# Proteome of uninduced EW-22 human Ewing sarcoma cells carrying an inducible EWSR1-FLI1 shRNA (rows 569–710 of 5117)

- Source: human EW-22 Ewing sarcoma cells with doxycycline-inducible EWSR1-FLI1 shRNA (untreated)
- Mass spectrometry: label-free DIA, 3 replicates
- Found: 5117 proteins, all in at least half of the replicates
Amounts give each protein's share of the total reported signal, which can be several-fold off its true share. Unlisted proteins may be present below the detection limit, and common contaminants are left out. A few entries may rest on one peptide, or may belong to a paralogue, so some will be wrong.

{"rank": 569, "symbol": "SRSF7", "protein": "Serine/arginine-rich splicing factor 7", "share (ppm)": 340}
{"rank": 570, "symbol": "RCC1", "protein": "Regulator of chromosome condensation", "share (ppm)": 340}
{"rank": 571, "symbol": "KPNA4", "protein": "Importin subunit alpha-3", "share (ppm)": 330}
{"rank": 572, "symbol": "ECPAS", "protein": "Proteasome adapter and scaffold protein ECM29", "share (ppm)": 330}
{"rank": 573, "symbol": "RDX", "protein": "Radixin", "share (ppm)": 330}
{"rank": 574, "symbol": "CTNNA1", "protein": "Catenin alpha-1", "share (ppm)": 330}
{"rank": 575, "symbol": "UBE2I", "protein": "SUMO-conjugating enzyme UBC9", "share (ppm)": 330}
{"rank": 576, "symbol": "STOML2", "protein": "Stomatin-like protein 2, mitochondrial", "share (ppm)": 330}
{"rank": 577, "symbol": "TOP1", "protein": "DNA topoisomerase 1", "share (ppm)": 330}
{"rank": 578, "symbol": "SF1", "protein": "Splicing factor 1", "share (ppm)": 330}
{"rank": 579, "symbol": "MYBBP1A", "protein": "Myb-binding protein 1A", "share (ppm)": 330}
{"rank": 580, "symbol": "BTF3", "protein": "Transcription factor BTF3", "share (ppm)": 330}
{"rank": 581, "symbol": "DGAT1", "protein": "Diacylglycerol O-acyltransferase 1", "share (ppm)": 330}
{"rank": 582, "symbol": "GNB1", "protein": "Guanine nucleotide-binding protein G(I)/G(S)/G(T) subunit beta-1", "share (ppm)": 330}
{"rank": 583, "symbol": "GSR", "protein": "Glutathione reductase, mitochondrial", "share (ppm)": 330}
{"rank": 584, "symbol": "DPP3", "protein": "Dipeptidyl peptidase 3", "share (ppm)": 330}
{"rank": 585, "symbol": "DDX3X", "protein": "ATP-dependent RNA helicase DDX3X", "share (ppm)": 330}
{"rank": 586, "symbol": "RAB7A", "protein": "Ras-related protein Rab-7a", "share (ppm)": 330}
{"rank": 587, "symbol": "IGF2R", "protein": "Cation-independent mannose-6-phosphate receptor", "share (ppm)": 330}
{"rank": 588, "symbol": "DBR1", "protein": "Lariat debranching enzyme", "share (ppm)": 330}
{"rank": 589, "symbol": "RNPEP", "protein": "Aminopeptidase B", "share (ppm)": 330}
{"rank": 590, "symbol": "PRMT1", "protein": "Protein arginine N-methyltransferase 1", "share (ppm)": 330}
{"rank": 591, "symbol": "HADH", "protein": "Hydroxyacyl-coenzyme A dehydrogenase, mitochondrial", "share (ppm)": 320}
{"rank": 592, "symbol": "XPO7", "protein": "Exportin-7", "share (ppm)": 320}
{"rank": 593, "symbol": "BCAP31", "protein": "B-cell receptor-associated protein 31", "share (ppm)": 320}
{"rank": 594, "symbol": "SNRNP70", "protein": "U1 small nuclear ribonucleoprotein 70 kDa", "share (ppm)": 320}
{"rank": 595, "symbol": "ERP44", "protein": "Endoplasmic reticulum resident protein 44", "share (ppm)": 320}
{"rank": 596, "symbol": "ACIN1", "protein": "Apoptotic chromatin condensation inducer in the nucleus", "share (ppm)": 320}
{"rank": 597, "symbol": "PSMA4", "protein": "Proteasome subunit alpha type-4", "share (ppm)": 320}
{"rank": 598, "symbol": "GTF3C4", "protein": "General transcription factor 3C polypeptide 4", "share (ppm)": 320}
{"rank": 599, "symbol": "RIPOR1", "protein": "Rho family-interacting cell polarization regulator 1", "share (ppm)": 320}
{"rank": 600, "symbol": "EIF3L", "protein": "Eukaryotic translation initiation factor 3 subunit L", "share (ppm)": 320}
{"rank": 601, "symbol": "SYNE2", "protein": "Nesprin-2", "share (ppm)": 320}
{"rank": 602, "symbol": "TRA2B", "protein": "Transformer-2 protein homolog beta", "share (ppm)": 320}
{"rank": 603, "symbol": "FECH", "protein": "Ferrochelatase, mitochondrial", "share (ppm)": 320}
{"rank": 604, "symbol": "SDHA", "protein": "Succinate dehydrogenase [ubiquinone] flavoprotein subunit, mitochondrial", "share (ppm)": 320}
{"rank": 605, "symbol": "BUB3", "protein": "Mitotic checkpoint protein BUB3", "share (ppm)": 320}
{"rank": 606, "symbol": "ZC3H15", "protein": "Zinc finger CCCH domain-containing protein 15", "share (ppm)": 310}
{"rank": 607, "symbol": "SLC3A2", "protein": "Amino acid transporter heavy chain SLC3A2", "share (ppm)": 310}
{"rank": 608, "symbol": "DDX1", "protein": "ATP-dependent RNA helicase DDX1", "share (ppm)": 310}
{"rank": 609, "symbol": "SAE1", "protein": "SUMO-activating enzyme subunit 1", "share (ppm)": 310}
{"rank": 610, "symbol": "EIF3E", "protein": "Eukaryotic translation initiation factor 3 subunit E", "share (ppm)": 310}
{"rank": 611, "symbol": "SYNE1", "protein": "Nesprin-1", "share (ppm)": 310}
{"rank": 612, "symbol": "AP2B1", "protein": "AP-2 complex subunit beta", "share (ppm)": 310}
{"rank": 613, "symbol": "HSPB1", "protein": "Heat shock protein beta-1", "share (ppm)": 310}
{"rank": 614, "symbol": "NOP2", "protein": "28S rRNA (cytosine(4447)-C(5))-methyltransferase", "share (ppm)": 310}
{"rank": 615, "symbol": "PGM1", "protein": "Phosphoglucomutase-1", "share (ppm)": 310}
{"rank": 616, "symbol": "CAPZA2", "protein": "F-actin-capping protein subunit alpha-2", "share (ppm)": 310}
{"rank": 617, "symbol": "H3C1", "protein": "Histone H3.1", "share (ppm)": 310}
{"rank": 618, "symbol": "RNGTT", "protein": "mRNA-capping enzyme", "share (ppm)": 310}
{"rank": 619, "symbol": "SCRIB", "protein": "Protein scribble homolog", "share (ppm)": 310}
{"rank": 620, "symbol": "FUBP3", "protein": "Far upstream element-binding protein 3", "share (ppm)": 310}
{"rank": 621, "symbol": "BASP1", "protein": "Brain acid soluble protein 1", "share (ppm)": 310}
{"rank": 622, "symbol": "TES", "protein": "Testin", "share (ppm)": 310}
{"rank": 623, "symbol": "SPTBN2", "protein": "Spectrin beta chain, non-erythrocytic 2", "share (ppm)": 310}
{"rank": 624, "symbol": "FARSB", "protein": "Phenylalanine--tRNA ligase beta subunit", "share (ppm)": 310}
{"rank": 625, "symbol": "RBM8A", "protein": "RNA-binding protein 8A", "share (ppm)": 310}
{"rank": 626, "symbol": "RRM1", "protein": "Ribonucleoside-diphosphate reductase large subunit", "share (ppm)": 310}
{"rank": 627, "symbol": "SRSF3", "protein": "Serine/arginine-rich splicing factor 3", "share (ppm)": 310}
{"rank": 628, "symbol": "TUBB8", "protein": "Tubulin beta-8 chain", "share (ppm)": 310}
{"rank": 629, "symbol": "HADHB", "protein": "Trifunctional enzyme subunit beta, mitochondrial", "share (ppm)": 300}
{"rank": 630, "symbol": "AKAP9", "protein": "A-kinase anchor protein 9", "share (ppm)": 300}
{"rank": 631, "symbol": "FAU", "protein": "Ubiquitin-like FUBI-ribosomal protein eS30 fusion protein", "share (ppm)": 300}
{"rank": 632, "symbol": "IMPDH2", "protein": "Inosine-5'-monophosphate dehydrogenase 2", "share (ppm)": 300}
{"rank": 633, "symbol": "EIF3I", "protein": "Eukaryotic translation initiation factor 3 subunit I", "share (ppm)": 300}
{"rank": 634, "symbol": "RBM14", "protein": "RNA-binding protein 14", "share (ppm)": 300}
{"rank": 635, "symbol": "FAM91A1", "protein": "Protein FAM91A1", "share (ppm)": 300}
{"rank": 636, "symbol": "IPO9", "protein": "Importin-9", "share (ppm)": 300}
{"rank": 637, "symbol": "HP1BP3", "protein": "Heterochromatin protein 1-binding protein 3", "share (ppm)": 300}
{"rank": 638, "symbol": "NCF2", "protein": "Neutrophil cytosol factor 2", "share (ppm)": 300}
{"rank": 639, "symbol": "SEL1L", "protein": "Protein sel-1 homolog 1", "share (ppm)": 300}
{"rank": 640, "symbol": "TP53BP1", "protein": "TP53-binding protein 1", "share (ppm)": 300}
{"rank": 641, "symbol": "SUPT6H", "protein": "Transcription elongation factor SPT6", "share (ppm)": 300}
{"rank": 642, "symbol": "DYNC2H1", "protein": "Cytoplasmic dynein 2 heavy chain 1", "share (ppm)": 300}
{"rank": 643, "symbol": "PRMT5", "protein": "Protein arginine N-methyltransferase 5", "share (ppm)": 300}
{"rank": 644, "symbol": "ARF4", "protein": "ADP-ribosylation factor 4", "share (ppm)": 300}
{"rank": 645, "symbol": "EWSR1", "protein": "RNA-binding protein EWS", "share (ppm)": 300}
{"rank": 646, "symbol": "PSMD8", "protein": "26S proteasome non-ATPase regulatory subunit 8", "share (ppm)": 290}
{"rank": 647, "symbol": "PSMC5", "protein": "26S proteasome regulatory subunit 8", "share (ppm)": 290}
{"rank": 648, "symbol": "MOV10", "protein": "Helicase MOV-10", "share (ppm)": 290}
{"rank": 649, "symbol": "MAGED2", "protein": "Melanoma-associated antigen D2", "share (ppm)": 290}
{"rank": 650, "symbol": "RPS24", "protein": "Small ribosomal subunit protein eS24", "share (ppm)": 290}
{"rank": 651, "symbol": "RBM12", "protein": "RNA-binding protein 12", "share (ppm)": 290}
{"rank": 652, "symbol": "ETF1", "protein": "Eukaryotic peptide chain release factor subunit 1", "share (ppm)": 290}
{"rank": 653, "symbol": "DPYSL4", "protein": "Dihydropyrimidinase-related protein 4", "share (ppm)": 290}
{"rank": 654, "symbol": "LARP1", "protein": "La-related protein 1", "share (ppm)": 290}
{"rank": 655, "symbol": "DYNLL1", "protein": "Dynein light chain 1, cytoplasmic", "share (ppm)": 290}
{"rank": 656, "symbol": "GLRX3", "protein": "Glutaredoxin-3", "share (ppm)": 290}
{"rank": 657, "symbol": "EIF4B", "protein": "Eukaryotic translation initiation factor 4B", "share (ppm)": 290}
{"rank": 658, "symbol": "ALDOC", "protein": "Fructose-bisphosphate aldolase C", "share (ppm)": 290}
{"rank": 659, "symbol": "SMC4", "protein": "Structural maintenance of chromosomes protein 4", "share (ppm)": 290}
{"rank": 660, "symbol": "DDX46", "protein": "Probable ATP-dependent RNA helicase DDX46", "share (ppm)": 290}
{"rank": 661, "symbol": "IGF2BP3", "protein": "Insulin-like growth factor 2 mRNA-binding protein 3", "share (ppm)": 290}
{"rank": 662, "symbol": "TXNRD1", "protein": "Thioredoxin reductase 1, cytoplasmic", "share (ppm)": 290}
{"rank": 663, "symbol": "UBAP2L", "protein": "Ubiquitin-associated protein 2-like", "share (ppm)": 290}
{"rank": 664, "symbol": "HECTD1", "protein": "E3 ubiquitin-protein ligase HECTD1", "share (ppm)": 290}
{"rank": 665, "symbol": "NUDT21", "protein": "Cleavage and polyadenylation specificity factor subunit 5", "share (ppm)": 290}
{"rank": 666, "symbol": "MSH2", "protein": "DNA mismatch repair protein Msh2", "share (ppm)": 290}
{"rank": 667, "symbol": "DECR1", "protein": "2,4-dienoyl-CoA reductase [(3E)-enoyl-CoA-producing], mitochondrial", "share (ppm)": 290}
{"rank": 668, "symbol": "CPNE3", "protein": "Copine-3", "share (ppm)": 280}
{"rank": 669, "symbol": "FXR1", "protein": "RNA-binding protein FXR1", "share (ppm)": 280}
{"rank": 670, "symbol": "UPF1", "protein": "Regulator of nonsense transcripts 1", "share (ppm)": 280}
{"rank": 671, "symbol": "API5", "protein": "Apoptosis inhibitor 5", "share (ppm)": 280}
{"rank": 672, "symbol": "SNRPD1", "protein": "Small nuclear ribonucleoprotein Sm D1", "share (ppm)": 280}
{"rank": 673, "symbol": "ARPC2", "protein": "Actin-related protein 2/3 complex subunit 2", "share (ppm)": 280}
{"rank": 674, "symbol": "ERP29", "protein": "Endoplasmic reticulum resident protein 29", "share (ppm)": 280}
{"rank": 675, "symbol": "SNRPA1", "protein": "U2 small nuclear ribonucleoprotein A'", "share (ppm)": 280}
{"rank": 676, "symbol": "TCOF1", "protein": "Treacle protein", "share (ppm)": 280}
{"rank": 677, "symbol": "CKAP5", "protein": "Cytoskeleton-associated protein 5", "share (ppm)": 280}
{"rank": 678, "symbol": "LONP1", "protein": "Lon protease homolog, mitochondrial", "share (ppm)": 280}
{"rank": 679, "symbol": "SNRPA", "protein": "U1 small nuclear ribonucleoprotein A", "share (ppm)": 280}
{"rank": 680, "symbol": "PAK2", "protein": "Serine/threonine-protein kinase PAK 2", "share (ppm)": 280}
{"rank": 681, "symbol": "GSTO1", "protein": "Glutathione S-transferase omega-1", "share (ppm)": 270}
{"rank": 682, "symbol": "HCFC1", "protein": "Host cell factor 1", "share (ppm)": 270}
{"rank": 683, "symbol": "NNT", "protein": "NAD(P) transhydrogenase, mitochondrial", "share (ppm)": 270}
{"rank": 684, "symbol": "AKR1B1", "protein": "Aldo-keto reductase family 1 member B1", "share (ppm)": 270}
{"rank": 685, "symbol": "KTN1", "protein": "Kinectin", "share (ppm)": 270}
{"rank": 686, "symbol": "CEP135", "protein": "Centrosomal protein of 135 kDa", "share (ppm)": 270}
{"rank": 687, "symbol": "PSMD11", "protein": "26S proteasome non-ATPase regulatory subunit 11", "share (ppm)": 270}
{"rank": 688, "symbol": "PSMB2", "protein": "Proteasome subunit beta type-2", "share (ppm)": 270}
{"rank": 689, "symbol": "MAT2B", "protein": "Methionine adenosyltransferase 2 subunit beta", "share (ppm)": 270}
{"rank": 690, "symbol": "RBM39", "protein": "RNA-binding protein 39", "share (ppm)": 270}
{"rank": 691, "symbol": "ELP3", "protein": "Elongator complex protein 3", "share (ppm)": 270}
{"rank": 692, "symbol": "NPEPPS", "protein": "Puromycin-sensitive aminopeptidase", "share (ppm)": 270}
{"rank": 693, "symbol": "ALDH7A1", "protein": "Alpha-aminoadipic semialdehyde dehydrogenase", "share (ppm)": 270}
{"rank": 694, "symbol": "SMS", "protein": "Spermine synthase", "share (ppm)": 270}
{"rank": 695, "symbol": "YME1L1", "protein": "ATP-dependent zinc metalloprotease YME1L1", "share (ppm)": 270}
{"rank": 696, "symbol": "FEN1", "protein": "Flap endonuclease 1", "share (ppm)": 270}
{"rank": 697, "symbol": "DYNC1I2", "protein": "Cytoplasmic dynein 1 intermediate chain 2", "share (ppm)": 270}
{"rank": 698, "symbol": "MAPK1", "protein": "Mitogen-activated protein kinase 1", "share (ppm)": 270}
{"rank": 699, "symbol": "AIMP1", "protein": "Aminoacyl tRNA synthase complex-interacting multifunctional protein 1", "share (ppm)": 260}
{"rank": 700, "symbol": "HNRNPAB", "protein": "Heterogeneous nuclear ribonucleoprotein A/B", "share (ppm)": 260}
{"rank": 701, "symbol": "ATXN2L", "protein": "Ataxin-2-like protein", "share (ppm)": 260}
{"rank": 702, "symbol": "ATM", "protein": "Serine-protein kinase ATM", "share (ppm)": 260}
{"rank": 703, "symbol": "HNRNPH2", "protein": "Heterogeneous nuclear ribonucleoprotein H2", "share (ppm)": 260}
{"rank": 704, "symbol": "SSR1", "protein": "Translocon-associated protein subunit alpha", "share (ppm)": 260}
{"rank": 705, "symbol": "SARS1", "protein": "Serine--tRNA ligase, cytoplasmic", "share (ppm)": 260}
{"rank": 706, "symbol": "PSMA7", "protein": "Proteasome subunit alpha type-7", "share (ppm)": 260}
{"rank": 707, "symbol": "WARS1", "protein": "Tryptophan--tRNA ligase, cytoplasmic", "share (ppm)": 260}
{"rank": 708, "symbol": "OTUD4", "protein": "OTU domain-containing protein 4", "share (ppm)": 260}
{"rank": 709, "symbol": "PRDX5", "protein": "Peroxiredoxin-5, mitochondrial", "share (ppm)": 260}
{"rank": 710, "symbol": "CDC42", "protein": "Cell division control protein 42 homolog", "share (ppm)": 260}